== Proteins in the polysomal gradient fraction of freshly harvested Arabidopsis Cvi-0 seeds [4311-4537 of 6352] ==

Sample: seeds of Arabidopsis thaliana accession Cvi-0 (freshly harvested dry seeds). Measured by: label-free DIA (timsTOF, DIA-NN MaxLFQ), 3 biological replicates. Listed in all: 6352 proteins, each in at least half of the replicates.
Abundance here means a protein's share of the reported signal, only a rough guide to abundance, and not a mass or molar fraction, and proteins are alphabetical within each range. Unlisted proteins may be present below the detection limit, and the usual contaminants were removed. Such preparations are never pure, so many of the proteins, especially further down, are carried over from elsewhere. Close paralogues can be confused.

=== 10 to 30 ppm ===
symbol	description
4CL1	4-coumarate--CoA ligase 1
5FCL	5-formyltetrahydrofolate cyclo-ligase, mitochondrial
ABCB1	ABC transporter B family member 1
ACH2	Acyl-CoA hydrolase 2
AGD4	ADP-ribosylation factor GTPase-activating protein AGD4
AGO9	Protein argonaute 9
AITR5	von willebrand factor A domain protein
AKR2B	Ankyrin repeat domain-containing protein 2B
AKR4C10	Aldo-keto reductase family 4 member C10
ALS	Acetolactate synthase, chloroplastic
ALY2	THO complex subunit 4B
AOC3	Allene oxide cyclase 3, chloroplastic
APC5	Anaphase-promoting complex subunit 5
APG	Anther-specific proline-rich protein APG
ARD3	Acireductone dioxygenase 3
At1g01500	Uncharacterized protein At1g01500
At1g02150	Pentatricopeptide repeat-containing protein At1g02150
At1g04430	Probable methyltransferase PMT8
At1g07990	At1g07990/T6D22_5
At1g09150	Pseudouridine synthase and archaeosine transglycosylase (PUA) domain-containing protein
AT1G11170.1	At1g11170/T28P6_16
At1g11820	Glucan endo-1,3-beta-glucosidase 1
At1g12130	Flavin-containing monooxygenase FMO GS-OX-like 6
At1g18250	Thaumatin-like protein
At1g22750	AT1G22750 protein
At1g26460	Pentatricopeptide repeat-containing protein At1g26460, mitochondrial
At1g27190	Probable inactive receptor kinase At1g27190
At1g33590	Leucine-rich repeat (LRR) family protein
At1g50450	At1g50450/F11F12_20
At1g52320	BZIP protein, putative; 48652-45869
At1g54730	Sugar transporter ERD6-like 5
At1g64880	At1g64880
At1g64890	Probable folate-biopterin transporter 7
At1g67600	Acid phosphatase/vanadium-dependent haloperoxidase-related protein
At1g73740	Glycosyltransferase
At1g74280	Alpha/beta-Hydrolases superfamily protein
At1g77260	Probable methyltransferase PMT10
AT2	Probable long-chain-alcohol O-fatty-acyltransferase 2
At2g21530	At2g21530
At2g25310	ER membrane protein complex subunit-like protein (DUF2012)
At2g35900	Mal d 1-associated protein
At2g36360	Galactose oxidase/kelch repeat superfamily protein
At2g43770	At2g43770
At2g44525	NADH dehydrogenase [ubiquinone] 1 alpha subcomplex assembly factor 3
At2g44970	Alpha/beta-Hydrolases superfamily protein
At3g03060	P-loop containing nucleoside triphosphate hydrolases superfamily protein
At3g07660	Flocculation protein (DUF1296)
At3g10250	AT3G10250 protein
At3g15590	Pentatricopeptide repeat-containing protein At3g15590, mitochondrial
At3g21140	Pyridoxamine 5'-phosphate oxidase family protein
At3g26730	Putative RING zinc finger protein
At3g27610	At3g27610
At3g45620	Transducin/WD40 repeat-like superfamily protein
At3g60450	Phosphoglycerate mutase family protein
At4g13730	Ypt/Rab-GAP domain of gyp1p superfamily protein
At4g16800	Probable enoyl-CoA hydratase 2, mitochondrial
At4g31810	Small ribosomal subunit protein mS47
At4g34215	Probable carbohydrate esterase At4g34215
At4g34310	Alpha/beta-Hydrolases superfamily protein
At4g35240	DNA-directed RNA polymerase subunit beta, putative (DUF630 and DUF632)
At4g36180	Probable LRR receptor-like serine/threonine-protein kinase At4g36180
At5g02940/At5g43745	Putative ion channel POLLUX-like 1
At5g04520	3-oxoacyl-[acyl-carrier-protein] synthase-like protein
At5g08100	Isoaspartyl peptidase/L-asparaginase 1
At5g08420	KRR1 small subunit processome component
At5g12110	Elongation factor 1-beta 1
At5g14790	ARM repeat superfamily protein
At5g15870	glucan endo-1,3-beta-D-glucosidase
At5g23250	Succinate--CoA ligase [ADP-forming] subunit alpha-2, mitochondrial
At5g25770	Alpha/beta-Hydrolases superfamily protein
At5g40382	Putative cytochrome c oxidase subunit 5C-4
At5g42250	Alcohol dehydrogenase-like 7
At5g48960	HAD-superfamily hydrolase, subfamily IG, 5'-nucleotidase
At5g49580	Chaperone DnaJ-domain superfamily protein
At5g65520	Tetratricopeptide repeat (TPR)-like superfamily protein
ATE1	ATPase E1
ATMRK1	non-specific serine/threonine protein kinase
ATRADA	DNA repair protein RadA-like protein
B''EPSILON/B''ALPHA	Probable serine/threonine protein phosphatase 2A regulatory subunit B''epsilon
BCA5	Beta carbonic anhydrase 5, chloroplastic
BCAT2	Branched-chain-amino-acid aminotransferase 2, chloroplastic
BGAL4	Beta-galactosidase 4
BGAL9	Beta-galactosidase 9
BRN2	RNA-binding protein BRN2
CBSDUF1	DUF21 domain-containing protein At4g14240
CDS5	Phosphatidate cytidylyltransferase 5, chloroplastic
CID11	Polyadenylate-binding protein-interacting protein 11
CPA	N-carbamoylputrescine amidase
CPFTSY	Cell division protein FtsY homolog, chloroplastic
CTU2	Cytoplasmic tRNA 2-thiolation protein 2
CYCLASE2	Cyclase-like protein 2
CYP96A11	Cytochrome P450, family 96, subfamily A, polypeptide 11
CYS2	Cysteine proteinase inhibitor 2
DABB1	Stress-response A/B barrel domain-containing protein DABB1
DCP5	Protein decapping 5
DIR15	Dirigent protein 15
DL3505W	At4g14930
DL3755W	Ubiquitin fusion degradation UFD1 family protein
DSK2A	Ubiquitin domain-containing protein DSK2a
EIF4B1	Eukaryotic translation initiation factor 4B1
ELM1	Mitochondrial fission protein ELM1
ELP2	Elongator complex protein 2
EMB140	EMBRYO DEFECTIVE 140
EMB2247	Valine--tRNA ligase, chloroplastic/mitochondrial 2
EMB86	Alanine--tRNA ligase, chloroplastic/mitochondrial
F17J16_160	non-specific serine/threonine protein kinase
FC2	Ferrochelatase-2, chloroplastic
FHY3	Protein FAR-RED ELONGATED HYPOCOTYL 3
FIS1A	Mitochondrial fission 1 protein A
FSD2	Superoxide dismutase [Fe] 2, chloroplastic
FTSH7	ATP-dependent zinc metalloprotease FTSH 7, chloroplastic
GAPCP1	Glyceraldehyde-3-phosphate dehydrogenase GAPCP1, chloroplastic
GBPL1	Guanylate-binding family protein
GCP2	Gamma-tubulin complex component 2
GET1	Protein GET1
GLXI-LIKE	At2g32090/F22D22.16
HOZ	Non-canonical heme oxygenase HOZ, chloroplastic
ICMTB	Protein-S-isoprenylcysteine O-methyltransferase B
INVB	Probable alkaline/neutral invertase B
JMJ14	Lysine-specific demethylase JMJ14
LA1	La protein 1
LAF3	Protein LONG AFTER FAR-RED 3
LARP1A	La-related protein 1A
LDL1	Lysine-specific histone demethylase 1 homolog 1
LIP5	Protein HOMOLOG OF MAMMALIAN LYST-INTERACTING PROTEIN 5
MAA3	Probable helicase MAGATAMA 3
MAK10	MAK10 homologue
MAP2B	Methionine aminopeptidase 2B
MCM7	DNA replication licensing factor MCM7
MCO15.16	At5g55210
MED12	Mediator of RNA polymerase II transcription subunit 12
MFL1	Protein MITOFERRINLIKE 1, chloroplastic
MHJ24.7	At5g64090
MIF21.11	indole-3-glycerol-phosphate synthase
MJC20.26	Prostaglandin E synthase 2
MJC20.4	GTPase activator protein of Rab-like small GTPases-like protein
MKP1	Protein-tyrosine-phosphatase MKP1
MNC17.8	Proline-rich extensin-like family protein
MOCS3	Adenylyltransferase and sulfurtransferase MOCS3
MPK3	Mitogen-activated protein kinase 3
MRI1.6	BNR/Asp-box repeat family protein
MSI1	Histone-binding protein MSI1
MSI2	WD-40 repeat-containing protein MSI2
MSR4	Peptide methionine sulfoxide reductase A4, chloroplastic
MUF9.21	RING/U-box superfamily protein
MWD22.17	At5g51220
MZN1.11	2-oxoglutarate (2OG) and Fe(II)-dependent oxygenase superfamily protein
NCER2	Neutral ceramidase 2
NHL39	Late embryogenesis abundant (LEA) hydroxyproline-rich glycoprotein family
NHL8	RBR-type E3 ubiquitin transferase
NIFU5	NifU-like protein 5, mitochondrial
NUDT19	Nudix hydrolase 19, chloroplastic
OEP40	Uncharacterized protein At3g57990
OM64	Outer envelope protein 64, mitochondrial
OSB4	Protein OSB4, chloroplastic
OSCA1	Hyperosmolality-gated Ca2+ permeable channel 1.1
OVA4	Tryptophan--tRNA ligase, chloroplastic/mitochondrial
PABN1	Polyadenylate-binding protein 1
PAI2	N-(5'-phosphoribosyl)anthranilate isomerase 2, chloroplastic
PDAT2	Putative phospholipid:diacylglycerol acyltransferase 2
PDE327	FAD/NAD(P)-binding oxidoreductase family protein
PDS5D	Sister chromatid cohesion protein PDS5 homolog D
PDS5E	Sister chromatid cohesion protein PDS5 homolog E
PEX10	Peroxisome biogenesis factor 10
PFK4	ATP-dependent 6-phosphofructokinase 4, chloroplastic
PGPS2	CDP-diacylglycerol--glycerol-3-phosphate 3-phosphatidyltransferase 2
PHOT1	Phototropin-1
PHYC	Phytochrome C
PKL	CHD3-type chromatin-remodeling factor PICKLE
PLA1	Phospholipase A I
PMAT1	Phenolic glucoside malonyltransferase 1
POX1	Proline dehydrogenase 1, mitochondrial
PPC3	Phosphoenolpyruvate carboxylase 3
PPD3	PsbP domain-containing protein 3, chloroplastic
PRA1F2	PRA1 family protein F2
PRL1	Protein pleiotropic regulatory locus 1
PSD1	Phosphatidylserine decarboxylase proenzyme 1, mitochondrial
PYG7	Tetratricopeptide repeat domain-containing protein PYG7, chloroplastic
RBR1	Retinoblastoma-related protein 1
RF4	Putative E3 ubiquitin-protein ligase RF4
RH53	DEAD-box ATP-dependent RNA helicase 53, mitochondrial
RH8	DEAD-box ATP-dependent RNA helicase 8
RLP55	Receptor-like protein 55
RPA2B	Replication protein A 32 kDa subunit B
RPL2-N	Large ribosomal subunit protein uL2mz, N-terminal part
RTNLB8	Reticulon-like protein B8
SAC9	Probable phosphoinositide phosphatase SAC9
SCYL2A	SCY1-like protein 2 A
SFP2	Sugar transporter ERD6-like 18
SOQ1	Protein SUPPRESSOR OF QUENCHING 1, chloroplastic
SPI	Protein SPIRRIG
SPT16	FACT complex subunit SPT16
SPY	Probable UDP-N-acetylglucosamine--peptide N-acetylglucosaminyltransferase SPINDLY
SR34A	Serine/arginine-rich splicing factor SR34A
SR45	Serine/arginine-rich splicing factor SR45
SRP9	Signal recognition particle 9 kDa protein
STP7	Sugar transport protein 7
SURF1	Surfeit locus protein 1
T20O10_140	At3g63040
T2J13.210	Endo-polygalacturonase-like protein
T9C5.90	Uncharacterized protein T9C5.90
TET8	Tetraspanin-8
TGG2	Myrosinase 2
THO3	THO complex subunit 3
TMK4	Receptor-like kinase TMK4
TMN6	Transmembrane 9 superfamily member 6
TOL5	TOM1-like protein 5
TPR3	Topless-related protein 3
TPS09	Terpenoid synthase 9
TPS10	Probable alpha,alpha-trehalose-phosphate synthase [UDP-forming] 10
TRE1	Trehalase
TRL	polynucleotide adenylyltransferase
TRM7B	Putative rRNA methyltransferase
TUN	UDP-glycosyltransferase TURAN
U1A	U1 small nuclear ribonucleoprotein A
UBP26	Ubiquitin carboxyl-terminal hydrolase 26
UGLYAH	(S)-ureidoglycine aminohydrolase
UGT74B1	UDP-glycosyltransferase 74B1
ULP2B	Probable ubiquitin-like-specific protease 2B
UMK1	Probable UMP-CMP kinase 1
VIT1	Vacuolar iron transporter 1
VRN1	B3 domain-containing transcription factor VRN1
WDS	WD repeat-containing protein WDS homolog
WRKY1	WRKY transcription factor 1
XBAT35	Putative E3 ubiquitin-protein ligase XBAT35
XI-K	Myosin-17
ZHD9	Zinc-finger homeodomain protein 9